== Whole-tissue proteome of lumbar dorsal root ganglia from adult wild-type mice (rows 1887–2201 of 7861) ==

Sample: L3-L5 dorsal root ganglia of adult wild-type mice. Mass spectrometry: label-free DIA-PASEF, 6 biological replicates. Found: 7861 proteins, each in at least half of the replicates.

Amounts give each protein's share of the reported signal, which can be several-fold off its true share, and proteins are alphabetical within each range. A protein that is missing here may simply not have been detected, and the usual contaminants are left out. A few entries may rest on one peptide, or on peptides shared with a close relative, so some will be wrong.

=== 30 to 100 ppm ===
ATP-binding cassette sub-family D member 3 (Abcd3); Active breakpoint cluster region-related protein (Abr); BRISC complex subunit Abraxas 2 (Abraxas2); Acetyl-CoA carboxylase 1 (Acaca); Complex I assembly factor ACAD9, mitochondrial (Acad9); Golgi resident protein GCP60 (Acbd3); Cytoplasmic aconitate hydratase (Aco1); Peroxisomal acyl-coenzyme A oxidase 3 (Acox3); Medium-chain acyl-CoA ligase ACSF2, mitochondrial (Acsf2); Actin-like protein 6A (Actl6a); Acylphosphatase-1 (Acyp1); ADP-ribosylhydrolase ARH1 (Adprh); Adenylosuccinate lyase (Adsl); Adenylosuccinate synthetase isozyme 2 (Adss2); Acylglycerol kinase, mitochondrial (Agk); 1-acyl-sn-glycerol-3-phosphate acyltransferase delta (Agpat4); Alkyldihydroxyacetonephosphate synthase, peroxisomal (Agps); Aflatoxin B1 aldehyde reductase member 2 (Akr7a2).
Retinal dehydrogenase 2 (Aldh1a2/Aldh2); Alpha-ketoglutarate-dependent dioxygenase alkB homolog 3 (Alkbh3); Ankyrin-3 (Ank3); Acidic leucine-rich nuclear phosphoprotein 32 family member E (Anp32e); AP-3 complex subunit mu-1 (Ap3m1); Acylamino-acid-releasing enzyme (Apeh); Apolipoprotein A-II (Apoa2); Apolipoprotein A-IV (Apoa4); Amyloid-beta precursor protein (App); DCC-interacting protein 13-alpha (Appl1); Brefeldin A-inhibited guanine nucleotide-exchange protein 1 (Arfgef1/Arfgef2); Brefeldin A-inhibited guanine nucleotide-exchange protein 2 (Arfgef2); Rho GTPase-activating protein 39 (Arhgap39); Rho guanine nucleotide exchange factor 1 (Arhgef1); ADP-ribosylation factor-like protein 6-interacting protein 1 (Arl6ip1); Actin-related protein 2/3 complex subunit 1A (Arpc1a); Argininosuccinate lyase (Asl); Plasma membrane calcium-transporting ATPase 4 (Atp2b4).
V-type proton ATPase subunit S1 (Atp6ap1); Ataxin-2-like protein (Atxn2l); BAG family molecular chaperone regulator 5 (Bag5); Bromodomain adjacent to zinc finger domain protein 2A (Baz2a); UPF0696 protein C11orf68 homolog (Bles03); Golgi-resident adenosine 3',5'-bisphosphate 3'-phosphatase (Bpnt2); BRCA1-associated protein (Brap); BRI3-binding protein (Bri3bp); Cell adhesion molecule 1 (Cadm1); Cullin-associated NEDD8-dissociated protein 2 (Cand2); Calpain-5 (Capn5); Calcium-regulated heat stable protein 1 (Carhsp1); Core-binding factor subunit beta (Cbfb); Cell cycle and apoptosis regulator protein 2 (Ccar2); Cadherin-5 (Cdh5); Centrosomal protein of 170 kDa protein B (Cep170b); Cingulin-like protein 1 (Cgnl1); MICOS complex subunit Mic25 (Chchd6).
Neural cell adhesion molecule L1-like protein (Chl1); Rab proteins geranylgeranyltransferase component A 1 (Chm); Charged multivesicular body protein 2a (Chmp2a); CLIP-associating protein 2 (Clasp2); Clathrin interactor 1 (Clint1); Mitochondrial disaggregase (Clpb); Clustered mitochondria protein homolog (Cluh); Citramalyl-CoA lyase, mitochondrial (Clybl); Metal transporter CNNM3 (Cnnm3); Cordon-bleu protein-like 1 (Cobll1); Collagen alpha-1(III) chain (Col3a1); COP9 signalosome complex subunit 6 (Cops6); COP9 signalosome complex subunit 7a (Cops7a); COP9 signalosome complex subunit 8 (Cops8); Coronin-1C (Coro1c); Coronin-2A (Coro2a); Coronin-2B (Coro2b); Cleavage stimulation factor subunit 1 (Cstf1).
Cullin-1 (Cul1); Cullin-3 (Cul3); Cullin-5 (Cul5); Cux1; Cytoplasmic FMR1-interacting protein 2 (Cyfip2); CYFIP-related Rac1 interactor B (Cyrib); CXXC motif containing zinc binding protein (Czib); Dynactin subunit 5 (Dctn5); Density-regulated protein (Denr); Diacylglycerol kinase eta (Dgkh); Dehydrogenase/reductase SDR family member 4 (Dhrs4); ATP-dependent RNA helicase DHX30 (Dhx30); DnaJ homolog subfamily A member 3, mitochondrial (Dnaja3); DnaJ homolog subfamily C member 5 (Dnajc5); Dedicator of cytokinesis protein 1 (Dock1/Dock5); Dedicator of cytokinesis protein 11 (Dock11); Dystrobrevin alpha (Dtna); Dysferlin (Dysf).
Double zinc ribbon and ankyrin repeat-containing protein 1 (Dzank1); Enhancer of mRNA-decapping protein 4 (Edc4); Endothelial differentiation-related factor 1 (Edf1); EF-hand domain-containing protein D1 (Efhd1/Efhd2); Eukaryotic translation initiation factor 1A, X-chromosomal (Eif1ax); Translation initiation factor eIF2B subunit beta (Eif2b2); Eukaryotic translation initiation factor 5B (Eif5b); Endosome/lysosome-associated apoptosis and autophagy regulator family member 2 (Elapor2); ER membrane protein complex subunit 4 (Emc4); Endoplasmic reticulum membrane protein complex subunit 7 (Emc7); Epidermal growth factor receptor substrate 15-like 1 (Eps15l1); Ergosterol biosynthetic protein 28 homolog (Erg28); Exocyst complex component 3 (Exoc3); Exosome complex component RRP40 (Exosc3); Tissue factor (F3); Fatty acid-binding protein, adipocyte (Fabp4); Fumarylacetoacetase (Fah); Peptidyl-prolyl cis-trans isomerase FKBP5 (Fkbp5).
Protein flightless-1 homolog (Flii); Dimethylaniline monooxygenase [N-oxide-forming] 2 (Fmo2); Protein FRG1 (Frg1); FUN14 domain-containing protein 2 (Fundc2); Gamma-aminobutyric acid type B receptor subunit 1 (Gabbr1); Cyclin-G-associated kinase (Gak); Guanidinoacetate N-methyltransferase (Gamt); Stalled ribosome sensor GCN1 (Gcn1); Glycine cleavage system H protein, mitochondrial (Gcsh); Glutathione hydrolase 7 (Ggt7); ARF GTPase-activating protein GIT1 (Git1); Glycerol kinase (Gk); Ganglioside GM2 activator (Gm2a); Guanine nucleotide-binding protein G(I)/G(S)/G(O) subunit gamma-3 (Gng3); Glucosamine-6-phosphate deaminase 2 (Gnpda2); Golgi SNAP receptor complex member 2 (Gosr2); Neuronal membrane glycoprotein M6-a (Gpm6a); Alanine aminotransferase 2 (Gpt2).
Hepatoma-derived growth factor-related protein 2 (Hdgfl2); E3 ubiquitin-protein ligase HECTD1 (Hectd1); 3-keto-steroid reductase/17-beta-hydroxysteroid dehydrogenase 7 (Hsd17b7); (3R)-3-hydroxyacyl-CoA dehydrogenase (Hsd17b8); Immunoglobulin superfamily DCC subclass member 4 (Igdcc4); Cation-independent mannose-6-phosphate receptor (Igf2r); Inosine-5'-monophosphate dehydrogenase 2 (Impdh2); Integrin alpha-V (Itgav); Inter-alpha-trypsin inhibitor heavy chain H3 (Itih3); Integral membrane protein 2B (Itm2b); Inosine triphosphate pyrophosphatase (Itpa); Junction plakoglobin (Jup); BTB/POZ domain-containing protein KCTD12 (Kctd12); Kinesin-like protein KIF2A (Kif2a); Kin of IRRE-like protein 1 (Kirrel1); Importin subunit alpha-5 (Kpna1/Kpna6); Ragulator complex protein LAMTOR4 (Lamtor4); Lysosomal acid lipase/cholesteryl ester hydrolase (Lipa).
Lysophosphatidic acid receptor 1 (Lpar1); E3 ubiquitin-protein ligase LRSAM1 (Lrsam1); Protein LSM12 (Lsm12); Protein LSM14 homolog B (Lsm14b); U6 snRNA-associated Sm-like protein LSm2 (Lsm2); Putative RNA-binding protein Luc7-like 1 (Luc7l/Luc7l2); Microtubule-associated protein 1S (Map1s); Dual specificity mitogen-activated protein kinase kinase 4 (Map2k4); Mitogen-activated protein kinase kinase kinase 3 (Map3k3); C-Jun-amino-terminal kinase-interacting protein 3 (Mapk8ip3/Spag9); Serine/threonine-protein kinase MARK1 (Mark1/Mark2/Mark3/…); Matrilin-2 (Matn2); Methylcrotonoyl-CoA carboxylase subunit alpha, mitochondrial (Mccc1); Mitofusin-2 (Mfn2); MICOS complex subunit MIC13 (Micos13); Neprilysin (Mme); MOB-like protein phocein (Mob4); Mitochondrial pyruvate carrier 2 (Mpc2).
Mannose-P-dolichol utilization defect 1 protein (Mpdu1); MAGUK p55 subfamily member 2 (Mpp2); Ras-related protein M-Ras (Mras); Large ribosomal subunit protein uL11m (Mrpl11); Small ribosomal subunit protein mS35 (Mrps35); Mrps36; Methylsterol monooxygenase 1 (Msmo1); S-methyl-5'-thioadenosine phosphorylase (Mtap); Myotubularin-related protein 9 (Mtmr9); NADH-ubiquinone oxidoreductase chain 4 (Mtnd4); MYG1 exonuclease (Myg1); N-alpha-acetyltransferase 50 (Naa50); Nuclear receptor coactivator 5 (Ncoa5); NADH dehydrogenase [ubiquinone] 1 beta subcomplex subunit 7 (Ndufb7); NADH dehydrogenase [ubiquinone] flavoprotein 3, mitochondrial (Ndufv3); Serine/threonine-protein kinase Nek1 (Nek1); Serine/threonine-protein kinase Nek7 (Nek7); Nestin (Nes).
Neurofascin (Nfasc); Cysteine desulfurase (Nfs1); NFU1 iron-sulfur cluster scaffold homolog, mitochondrial (Nfu1); N-myc-interactor (Nmi); 5'-nucleotidase domain-containing protein 3 (Nt5dc3); Nuclear mitotic apparatus protein 1 (Numa1); 5-oxoprolinase (Oplah); Oxysterol-binding protein-related protein 1 (Osbpl1a); P2X purinoceptor 7 (P2rx7); Polyadenylate-binding protein 2 (Pabpn1); Paralemmin-1 (Palm); Propionyl-CoA carboxylase alpha chain, mitochondrial (Pcca); ProSAAS (Pcsk1n); Phosphoglycerate mutase 2 (Pgam2); 6-phosphogluconolactonase (Pgls); Membrane-associated progesterone receptor component 2 (Pgrmc2); Phosphatidylinositol 4-phosphate 3-kinase C2 domain-containing subunit alpha (Pik3c2a); Peptidyl-prolyl cis-trans isomerase NIMA-interacting 1 (Pin1).
Phosphatidylinositol 5-phosphate 4-kinase type-2 beta (Pip4k2b); Pleckstrin homology domain-containing family B member 1 (Plekhb1); Pyridoxal phosphate homeostasis protein (Plpbp); Phospholipid phosphatase 3 (Plpp3); Phospholipid scramblase 3 (Plscr3); Plexin domain-containing protein 2 (Plxdc2); Plexin-B2 (Plxnb2); Phosphomannomutase 1 (Pmm1); Mitochondrial-processing peptidase subunit alpha (Pmpca); Polyribonucleotide nucleotidyltransferase 1, mitochondrial (Pnpt1); Serine/threonine-protein phosphatase 2A catalytic subunit alpha isoform (Ppp2ca); Serine/threonine-protein phosphatase 2A 56 kDa regulatory subunit epsilon isoform (Ppp2r5e); Serine/threonine-protein phosphatase 5 (Ppp5c); cAMP-dependent protein kinase type I-beta regulatory subunit (Prkar1b); Transmembrane gamma-carboxyglutamic acid protein 3 (Prrg3); Polypyrimidine tract-binding protein 3 (Ptbp3); Prostaglandin reductase 2 (Ptgr2); Serine/threonine-protein phosphatase 2A activator (Ptpa).
Receptor-type tyrosine-protein phosphatase F (Ptprf); Pyrroline-5-carboxylate reductase 2 (Pycr2); Glycogen phosphorylase, muscle form (Pygm); Rab3 GTPase-activating protein non-catalytic subunit (Rab3gap2); Rab GTPase-binding effector protein 1 (Rabep1); Rab5 GDP/GTP exchange factor (Rabgef1); Rab-like protein 3 (Rabl3); Ras-related protein Ral-B (Ralb); RanBP-type and C3HC4-type zinc finger-containing protein 1 (Rbck1); RNA-binding protein 14 (Rbm14); RNA-binding protein 39 (Rbm39); Retinol-binding protein 1 (Rbp1); Retinol dehydrogenase 11 (Rdh11); Receptor expression-enhancing protein 1 (Reep1); Regulator of G-protein signaling 3 (Rgs3); Regulator of G-protein signaling 6 (Rgs6); Rho-related GTP-binding protein RhoB (Rhob); Mitochondrial Rho GTPase 1 (Rhot1).
Chaperone Ric-8A (Ric8a); Regulator of microtubule dynamics protein 1 (Rmdn1); E3 ubiquitin-protein ligase RNF14 (Rnf14); Ribosomal protein S6 kinase alpha-3 (Rps6ka3); RUN and FYVE domain-containing protein 2 (Rufy2); Deoxynucleoside triphosphate triphosphohydrolase SAMHD1 (Samhd1); Lysosome membrane protein 2 (Scarb2); Protein SEC13 homolog (Sec13); SEC23-interacting protein (Sec23ip); Splicing factor 1 (Sf1); SH3-containing GRB2-like protein 3-interacting protein 1 (Sgip1); Mitochondrial adenyl nucleotide antiporter SLC25A24 (Slc25a24); Mitochondrial adenyl nucleotide antiporter SLC25A25 (Slc25a25); STE20-like serine/threonine-protein kinase (Slk); SWI/SNF-related matrix-associated actin-dependent regulator of chromatin subfamily E member 1 (Smarce1); Structural maintenance of chromosomes protein 3 (Smc3); N-lysine methyltransferase SMYD2 (Smyd2); Synaptosomal-associated protein 47 (Snap47).
U5 small nuclear ribonucleoprotein 200 kDa helicase (Snrnp200); U2 small nuclear ribonucleoprotein A' (Snrpa1); Small nuclear ribonucleoprotein E (Snrpe); Sorting nexin-27 (Snx27); Sorting nexin-5 (Snx5); Vinexin (Sorbs3); VPS10 domain-containing receptor SorCS2 (Sorcs2); Sortilin-related receptor (Sorl1); Spartin (Spart); Spermidine synthase (Srm); Signal recognition particle receptor subunit alpha (Srpra); Serine/arginine-rich splicing factor 4 (Srsf4); START domain-containing protein 10 (Stard10); Metalloreductase STEAP3 (Steap3); Stromal interaction molecule 1 (Stim1); Syntaxin-8 (Stx8); Small ubiquitin-related modifier 1 (Sumo1); FACT complex subunit SPT16 (Supt16h).
Synapsin-2 (Syn2); Transgelin (Tagln); Transcription elongation factor A protein-like 3 (Tceal3/Tceal5); Testis-expressed protein 264 homolog (Tex264); Trans-Golgi network integral membrane protein 1 (Tgoln1); Fructose-2,6-bisphosphatase TIGAR (Tigar); Mitochondrial import inner membrane translocase subunit Tim13 (Timm13); Mitochondrial import inner membrane translocase subunit Tim23 (Timm23); Mitochondrial import inner membrane translocase subunit TIM44 (Timm44); Tubulointerstitial nephritis antigen-like (Tinagl1); Tight junction protein 1 (Tjp1); Tight junction protein 2 (Tjp2); Transducin-like enhancer protein 1 (Tle1/Tle3); Transmembrane emp24 domain-containing protein 5 (Tmed5); Putative divalent cation/proton antiporter TMEM165 (Tmem165); Protein O-mannosyl-transferase TMTC3 (Tmtc3); Tensin-3 (Tns3); Target of Myb1 membrane trafficking protein (Tom1).
DNA topoisomerase 1 (Top1); Tumor protein D52 (Tpd52); Tropomyosin beta chain (Tpm2); Nucleoprotein TPR (Tpr); Trafficking protein particle complex subunit 3 (Trappc3); Tumor susceptibility gene 101 protein (Tsg101); Pre-rRNA-processing protein TSR2 homolog (Tsr2); Tetratricopeptide repeat protein 38 (Ttc38); Tubulin--tyrosine ligase (Ttl); Dolichyl-diphosphooligosaccharide--protein glycosyltransferase subunit TUSC3 (Tusc3); Twinfilin-1 (Twf1); Ubiquitin-associated protein 2-like (Ubap2l); Ubiquitin-conjugating enzyme E2 D2 (Ube2d2); SUMO-conjugating enzyme UBC9 (Ube2i); Ubiquitin-protein ligase E3A (Ube3a); Ubiquitin conjugation factor E4 B (Ube4b); Ubiquitin-like domain-containing CTD phosphatase 1 (Ublcp1); Vacuolar protein sorting-associated protein 18 homolog (Vps18).
Vacuolar protein sorting-associated protein 41 homolog (Vps41); Vacuolar protein sorting-associated protein 53 homolog (Vps53); von Willebrand factor (Vwf); WD repeat-containing protein 47 (Wdr47); Xaa-Pro aminopeptidase 1 (Xpnpep1); Exportin-7 (Xpo7); Y-box-binding protein 3 (Ybx3); Synaptobrevin homolog YKT6 (Ykt6); Zadh2.